**Rims4, Regulating synaptic membrane exocytosis protein 4, Rattus norvegicus**

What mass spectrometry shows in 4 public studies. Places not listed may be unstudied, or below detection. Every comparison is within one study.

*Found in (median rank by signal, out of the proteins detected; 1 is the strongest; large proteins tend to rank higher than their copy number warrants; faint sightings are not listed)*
cerebellum molecular layer; #2700 of 5100 (1 study)
frontal cortex; #4000 of 6700 (1 study)
hippocampus; #5900 of 8500 (2 studies, 5600 to 6200)